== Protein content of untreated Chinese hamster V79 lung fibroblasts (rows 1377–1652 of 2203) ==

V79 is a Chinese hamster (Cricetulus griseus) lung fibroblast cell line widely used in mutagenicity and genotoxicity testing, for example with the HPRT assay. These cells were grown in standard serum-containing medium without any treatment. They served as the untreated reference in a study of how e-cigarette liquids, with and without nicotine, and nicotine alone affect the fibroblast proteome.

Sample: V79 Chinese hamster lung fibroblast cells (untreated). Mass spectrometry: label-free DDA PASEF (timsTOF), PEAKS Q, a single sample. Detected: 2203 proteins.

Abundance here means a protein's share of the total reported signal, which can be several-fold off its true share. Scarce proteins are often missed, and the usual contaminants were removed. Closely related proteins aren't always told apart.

* CgPICR_003889 (Septin-8): 44 ppm
* I79_009685 (Protein transport protein SEC23): 43 ppm
* CgPICR_013422 (Electron transfer flavoprotein-ubiquinone oxidoreductase): 43 ppm
* H671_4g11658 (AP-2 complex subunit mu): 43 ppm
* I79_001884 (FAS-associated factor 1): 43 ppm
* SPTLC1 (Serine palmitoyltransferase 1): 43 ppm
* I79_015303 (Ubiquitin carboxyl-terminal hydrolase 47): 43 ppm
* CgPICR_010889: 43 ppm
* I79_010957 (Nuclear pore complex protein Nup155): 43 ppm
* Grb2 (Growth factor receptor-bound protein 2): 43 ppm
* H671_2g6398 (THO complex subunit 1): 42 ppm
* I79_014746 (THO complex subunit 1): 42 ppm
* CgPICR_009547 (Pyruvate carboxylase): 42 ppm
* I79_019099 (Fermitin family-like 2): 42 ppm
* I79_018133 (S-formylglutathione hydrolase): 42 ppm
* CgPICR_013975: 42 ppm
* I79_013471 (DNA primase): 42 ppm
* I79_008082 (Cell division cycle 5-related protein): 42 ppm
* H671_4g11925 (Sphingomyelin phosphodiesterase 4 isoform 1): 42 ppm
* CgPICR_002282 (SMPD4): 42 ppm
* I79_009527 (Sphingomyelin phosphodiesterase 4): 42 ppm
* CgPICR_008420: 42 ppm
* I79_001511 (Protein KIAA1967-like): 42 ppm
* CgPICR_014944: 42 ppm
* CgPICR_015320 (Cadherin-2): 42 ppm
* I79_014914 (Cadherin-2): 42 ppm
* CgPICR_002803 (Proton-translocating NAD(P)(+) transhydrogenase): 42 ppm
* CgPICR_011294 (ADP-ribosylation factor-like protein 8B-like protein): 42 ppm
* H671_1g1295 (40S ribosomal protein S27a): 42 ppm
* I79_025566 (Microtubule-associated protein 6): 42 ppm
* CgPICR_008683: 42 ppm
* CgPICR_012360 (Anaphase-promoting complex subunit 2): 42 ppm
* I79_012784 (Tubulin-folding cofactor B): 42 ppm
* H671_1g1696 (RNA helicase): 41 ppm
* CgPICR_005025 (RNA helicase): 41 ppm
* H671_1g1405 (Sulfate adenylate transferase): 41 ppm
* CgPICR_004110 (Sulfate adenylate transferase): 41 ppm
* CgPICR_011417: 41 ppm
* H671_1g3098 (Purine-rich element-binding protein gamma-like protein): 41 ppm
* CgPICR_021365: 41 ppm
* CgPICR_012463: 41 ppm
* CgPICR_000450: 41 ppm
* CgPICR_009091 (PRPF4): 41 ppm
* CgPICR_003467: 41 ppm
* CgPICR_014209 (Pantetheinase): 41 ppm
* I79_009559 (Eukaryotic translation initiation factor 2A): 41 ppm
* SRI (Sorcin): 41 ppm
* H671_1g2507 (Sorcin-like protein): 41 ppm
* CgPICR_009222 (SRI): 41 ppm
* CgPICR_013002: 40 ppm
* H671_21680 (Delta(3 5)-Delta(2 4)-dienoyl-CoA isomerase): 40 ppm
* CgPICR_011261 (Phosphorylated adapter RNA export protein): 40 ppm
* I79_009544 (Laminin subunit gamma-1): 40 ppm
* CgPICR_013230 (N-acyl-L-amino-acid amidohydrolase): 40 ppm
* CIAPIN1 (Anamorsin): 39 ppm
* DPM1 (Dolichol-phosphate mannosyltransferase subunit 1): 39 ppm
* CgPICR_001930 (Bifunctional lysine-specific demethylase and histidyl-hydroxylase): 39 ppm
* CgPICR_006993 (Procollagen-proline 3-dioxygenase): 39 ppm
* H671_1g2422 (Heterogeneous nuclear ribonucleoprotein H3-like isoform 1): 39 ppm
* I79_002680 (Nuclear pore complex protein): 39 ppm
* CgPICR_002894: 39 ppm
* CgPICR_005367: 39 ppm
* I79_012084 (Serine/arginine repetitive matrix protein 1): 39 ppm
* Q7TQN0 (Glutaminase): 39 ppm
* I79_000243 (Large neutral amino acids transporter small subunit 1): 39 ppm
* CgPICR_003476: 39 ppm
* H671_2g6795 (La-related protein 4): 39 ppm
* H671_3g10405 (Alanine aminotransferase 2-like protein): 39 ppm
* I79_019849 (Alanine aminotransferase 2): 39 ppm
* CgPICR_021084: 39 ppm
* I79_005045 (Isocitrate dehydrogenase): 39 ppm
* H671_1g1170 (Putative cation-transporting ATPase 13A1): 39 ppm
* CgPICR_012972 (Cleavage and polyadenylation specificity factor subunit 2): 38 ppm
* I79_017234 (Cleavage and polyadenylation specificity factor 100 kDa subunit): 38 ppm
* I79_005639 (DNA mismatch repair protein): 38 ppm
* H671_3g8821 (RNA helicase): 38 ppm
* CgPICR_019286 (Ferritin): 38 ppm
* I79_007194 (Poly(ADP-ribose) glycohydrolase ARH3): 38 ppm
* CgPICR_007093: 38 ppm
* H671_1g1968 (Chloride channel CLIC-like protein 1): 38 ppm
* H671_3g9109 (BAG family molecular chaperone regulator 3): 38 ppm
* H671_6g15493 (Zinc finger CCCH domain-containing protein 15): 38 ppm
* H671_4g12451 (Zinc finger protein ZPR1 isoform 1): 38 ppm
* Zpr1 (Zinc finger protein ZPR1): 38 ppm
* I79_019552 (Zinc finger protein ZPR1): 38 ppm
* CgPICR_012057 (Nuclear pore complex protein Nup85): 38 ppm
* I79_000930 (Nuclear pore complex protein Nup85): 38 ppm
* DNPH1 (2'-deoxynucleoside 5'-phosphate N-hydrolase 1): 38 ppm
* CgPICR_000724 (Uridine/cytidine kinase): 38 ppm
* CgPICR_005691 (AP-1 complex subunit gamma): 38 ppm
* I79_016388 (NADH dehydrogenase [ubiquinone] 1 beta subcomplex subunit 8 mitochondrial): 38 ppm
* CgPICR_007809: 38 ppm
* CgPICR_008384 (Acylphosphatase): 37 ppm
* I79_011909 (DNA-directed RNA polymerase I subunit RPA49): 37 ppm
* Polr1e (DNA-directed RNA polymerase I subunit RPA49): 37 ppm
* CgPICR_018652: 37 ppm
* CgPICR_009564 (Coronin): 37 ppm
* H671_21123 (Putative import receptor subunit TOM40 like protein): 37 ppm
* CgPICR_003429 (DNA ligase): 37 ppm
* H671_1g2793 (Inorganic diphosphatase): 37 ppm
* H671_3g8828 (Drebrin-like protein): 37 ppm
* I79_003892 (PDZ and LIM domain protein 7): 37 ppm
* I79_013539 (Mitochondrial import inner membrane translocase subunit TIM44): 37 ppm
* CgPICR_016524 (TIMM44): 37 ppm
* H671_4g12113 (Mitochondrial import inner membrane translocase subunit TIM44): 37 ppm
* I79_012801 (Cytochrome c oxidase subunit 6B1): 37 ppm
* I79_017404 (Protein RER1): 37 ppm
* I79_004279 (Actin-related protein 2/3 complex subunit 3): 37 ppm
* CgPICR_012231 (ARPC3): 37 ppm
* I79_009427 (Transmembrane emp24 domain-containing protein 10): 37 ppm
* I79_003023 (Cleavage stimulation factor 77 kDa subunit): 37 ppm
* CgPICR_020719 (Peptidyl-prolyl cis-trans isomerase): 37 ppm
* CgPICR_011174 (NEDD8-activating enzyme E1 catalytic subunit): 36 ppm
* I79_000374 (NEDD8-activating enzyme E1 catalytic subunit): 36 ppm
* CgPICR_011114: 36 ppm
* CgPICR_000781 (Dynamin GTPase): 36 ppm
* I79_003420 (MMS19 nucleotide excision repair protein): 36 ppm
* H671_3g11312 (Endoplasmic reticulum metallopeptidase 1-like protein): 36 ppm
* I79_018640 (Histidyl-tRNA synthetase cytoplasmic): 36 ppm
* H671_1g3373 (G-rich sequence factor 1-like protein): 36 ppm
* H671_3g10110 (Switch-associated protein 70): 36 ppm
* CgPICR_016457 (CMP-N-acetylneuraminic acid synthase): 36 ppm
* I79_009906 (CMP-N-acetylneuraminic acid synthase): 36 ppm
* Cnpy2 (Canopy FGF signaling regulator 2): 36 ppm
* CgPICR_014986 (Sulfurtransferase): 36 ppm
* TST (Thiosulfate sulfurtransferase): 36 ppm
* I79_014620 (NIF3-like protein 1): 36 ppm
* CgPICR_000356 (NIF3-like protein 1): 36 ppm
* H671_5g13727 (Metastasis-associated protein MTA1): 36 ppm
* CgPICR_019949 (MTA1): 36 ppm
* I79_004726 (Metastasis-associated protein MTA1): 36 ppm
* CgPICR_000008: 36 ppm
* I79_015847 (Protein kinase C and casein kinase substrate in neurons protein 2): 36 ppm
* CgPICR_002183 (IGF2BP2): 35 ppm
* I79_003167 (Elongator complex protein 4): 35 ppm
* CgPICR_006149 (39S ribosomal protein L15 mitochondrial): 35 ppm
* I79_013984 (39S ribosomal protein L15 mitochondrial): 35 ppm
* CgPICR_017573 (Mothers against decapentaplegic homolog): 35 ppm
* H671_2g5856 (PC4 and SFRS1-interacting protein-like isoform 2): 35 ppm
* CgPICR_009026 (PSIP1): 35 ppm
* CgPICR_018024 (ADP-ribosylation factor GTPase-activating protein 1): 35 ppm
* I79_006036 (Sphingosine-1-phosphate lyase 1): 34 ppm
* CgPICR_010521: 34 ppm
* I79_017917 (Nuclear pore complex protein Nup96): 34 ppm
* CgPICR_008737 (Nuclear pore complex protein Nup96): 34 ppm
* H671_3g8573 (Nuclear pore complex protein Nup96): 34 ppm
* I79_009102 (Tetratricopeptide repeat protein 27): 34 ppm
* H671_3g10025 (SEC23-interacting protein): 34 ppm
* CgPICR_017618: 34 ppm
* I79_004748 (Branched-chain-amino-acid aminotransferase cytosolic): 34 ppm
* CgPICR_000585 (COP9 signalosome complex subunit 8): 34 ppm
* I79_008533 (Pumilio domain-containing protein C14orf21-like): 34 ppm
* CgPICR_000232: 34 ppm
* I79_013210 (3-ketoacyl-CoA thiolase B peroxisomal): 34 ppm
* H671_1g1064 (Amidophosphoribosyltransferase): 34 ppm
* I79_007675 (GTP-binding protein Rheb): 33 ppm
* Rheb (GTP-binding protein Rheb): 33 ppm
* H671_xg20672 (Import inner membrane translocase subunit Tim17-B-like protein): 33 ppm
* CgPICR_016017: 33 ppm
* Vapb (Vesicle-associated membrane protein, associated protein B and C): 33 ppm
* I79_021338 (COP9 signalosome complex subunit 5): 33 ppm
* H671_6g15510 (RNA-binding protein Raly-like protein): 33 ppm
* I79_012331 (Clusterin): 33 ppm
* CgPICR_007499 (Clusterin): 33 ppm
* H671_6g15446 (Nucleoporin NUP53): 33 ppm
* I79_021140 (Cytochrome b5): 33 ppm
* CgPICR_021064 (Thymidylate synthase): 33 ppm
* H671_2g7347 (Thymidylate synthase): 33 ppm
* CgPICR_004465 (CTBP1): 33 ppm
* H671_4g11403 (Ataxin-2): 33 ppm
* CgPICR_012349 (NELFB): 33 ppm
* I79_022724 (Negative elongation factor B): 33 ppm
* CgPICR_003331: 33 ppm
* I79_003961 (A kinase anchor protein 1 mitochondrial): 33 ppm
* CgPICR_004840: 32 ppm
* CgPICR_018117 (Polynucleotide adenylyltransferase): 32 ppm
* CgPICR_002404: 32 ppm
* MCM7 (DNA replication licensing factor MCM7): 32 ppm
* H671_1g3094 (Protein TBRG4): 32 ppm
* CgPICR_005015: 32 ppm
* H671_3g8962 (PRP4 pre-mRNA-processing factor 4 homolog): 32 ppm
* H671_1g1404 (Adenylyl-sulfate kinase): 32 ppm
* I79_024353 (Adenylyl-sulfate kinase): 32 ppm
* I79_012132 (Talin-1): 32 ppm
* I79_005909 (Peptidyl-prolyl cis-trans isomerase): 32 ppm
* CgPICR_019646 (Peptidyl-prolyl cis-trans isomerase): 32 ppm
* H671_4g11573 (Peptidyl-prolyl cis-trans isomerase): 32 ppm
* Luc7l3 (Luc7-like protein): 32 ppm
* H671_7g18395 (Luc7-like protein 3): 32 ppm
* CgPICR_013317: 32 ppm
* CgPICR_012623: 32 ppm
* CgPICR_009143: 31 ppm
* Pef1 (Peflin): 31 ppm
* CgPICR_020414: 31 ppm
* I79_004977 (RNA-binding protein 10): 31 ppm
* CgPICR_013643: 31 ppm
* NOC3L (Nucleolar complex protein 3 homolog): 31 ppm
* CgPICR_007297 (Ubiquitinyl hydrolase 1): 31 ppm
* I79_021582 (Nucleoporin p54): 31 ppm
* I79_008567 (Neuroguidin): 31 ppm
* H671_2g6372 (Pyrroline-5-carboxylate reductase): 31 ppm
* CgPICR_014907 (Pyrroline-5-carboxylate reductase): 31 ppm
* CgPICR_012176: 31 ppm
* I79_015559 (Translation initiation factor eIF-2B subunit alpha): 31 ppm
* I79_018198 (tRNA pseudouridine synthase): 31 ppm
* CgPICR_019163 (tRNA pseudouridine synthase): 31 ppm
* H671_2g6112 (tRNA pseudouridine synthase): 31 ppm
* CgPICR_015185: 31 ppm
* I79_012967 (YTH domain family protein 3): 31 ppm
* CgPICR_003266: 31 ppm
* H671_2g5670 (YTH domain family protein 3): 31 ppm
* H671_2g7252 (Polymerase delta-interacting protein 3): 31 ppm
* H671_3g9881 (Glutamate carrier 1): 31 ppm
* H671_4g11732 (MIR motif containing protein): 30 ppm
* H671_1g1701 (DNA polymerase delta subunit 2): 30 ppm
* I79_001737 (Phosphoribosyl pyrophosphate synthetase-associated protein 2): 30 ppm
* I79_016555 (DNA primase large subunit): 30 ppm
* Sra1 (Steroid receptor RNA activator 1): 30 ppm
* H671_7g18205 (Aminoacyl-tRNA hydrolase): 30 ppm
* I79_010731 (Aminoacyl-tRNA hydrolase): 30 ppm
* CgPICR_003365 (Aminoacyl-tRNA hydrolase): 30 ppm
* CgPICR_009497: 30 ppm
* I79_021812 (Transcription factor p65): 30 ppm
* CgPICR_002152 (Procollagen-proline 3-dioxygenase): 30 ppm
* CMPK1 (UMP-CMP kinase): 30 ppm
* I79_006148 (2-oxoisovalerate dehydrogenase subunit beta mitochondrial): 30 ppm
* CgPICR_007257 (Chloride intracellular channel protein): 30 ppm
* CgPICR_019498: 30 ppm
* CgPICR_006755: 30 ppm
* I79_022214 (Cleavage and polyadenylation specificity factor subunit 7): 30 ppm
* CgPICR_020423 (Metalloproteinase inhibitor 1): 30 ppm
* H671_xg19947 (Cleavage stimulation factor subunit 2): 30 ppm
* I79_005744 (Cleavage stimulation factor 64 kDa subunit): 30 ppm
* Ehd1 (EH domain-containing protein 1): 29 ppm
* H671_xg20670 (Histone deacetylase 6-like protein): 29 ppm
* H671_xg19934 (RAF proto-oncogene serine/threonine-protein kinase-like protein): 29 ppm
* I79_025743 (A-Raf proto-oncogene serine/threonine-protein kinase): 29 ppm
* I79_010528 (Activated RNA polymerase II transcriptional coactivator p15): 29 ppm
* CgPICR_002731 (Activated RNA polymerase II transcriptional coactivator p15): 29 ppm
* CgPICR_007333 (Multifunctional fusion protein): 29 ppm
* CgPICR_012975 (Asparaginyl endopeptidase): 29 ppm
* CgPICR_017160: 29 ppm
* DOHH (Deoxyhypusine hydroxylase): 28 ppm
* H671_8g19422 (Tetraspanin): 28 ppm
* H671_4g12304 (KDEL motif-containing protein 2): 28 ppm
* Nrbp1 (Nuclear receptor-binding protein): 28 ppm
* I79_001266 (Cytoplasmic dynein 1 intermediate chain 2): 28 ppm
* I79_005787 (Serine palmitoyltransferase 2): 28 ppm
* SPTLC2 (Serine palmitoyltransferase 2): 28 ppm
* CgPICR_008406: 28 ppm
* I79_006652 (Acyl-peptide hydrolase): 28 ppm
* CgPICR_013287 (Acyl-peptide hydrolase): 28 ppm
* CgPICR_001736: 28 ppm
* H671_5g15163 (Endophilin-A2-like protein): 28 ppm
* CgPICR_019590 (BCL2-associated athanogene 6): 28 ppm
* H671_3g9695 (39S ribosomal protein L23): 28 ppm
* CgPICR_002610 (KRR1 small subunit processome component): 28 ppm
* I79_008989 (KRR1 small subunit processome component-like): 28 ppm
* H671_2g6339 (Chymotrypsin-C-like protein): 28 ppm
* I79_007948 (Fumarylacetoacetate hydrolase domain-containing protein 1): 28 ppm
* CgPICR_010531: 28 ppm
* H671_4g13170 (Replication factor C subunit 4): 28 ppm
* H671_4g12841 (Transcription initiation factor IIE subunit alpha): 28 ppm
* CgPICR_002054 (Transcription initiation factor IIE subunit alpha): 28 ppm
* I79_007440 (Transcription initiation factor IIE subunit alpha): 28 ppm
* I79_012803 (RNA-binding motif protein 42): 27 ppm
* CgPICR_021475 (RNA-binding motif protein 42): 27 ppm
* I79_017988 (AP-2 complex subunit alpha): 27 ppm
* CgPICR_011495: 27 ppm
* I79_024485 (THO complex subunit 2): 27 ppm
* CgPICR_015253 (THO complex subunit 2): 27 ppm
* CgPICR_018995 (THO complex subunit 2): 27 ppm
* Tex10 (Testis expressed gene 10): 27 ppm
* I79_013431 (Testis-expressed sequence 10 protein): 27 ppm
* CgPICR_010463 (Putative THO complex subunit 6 like protein): 27 ppm
* I79_011313 (Heterogeneous nuclear ribonucleoprotein F): 27 ppm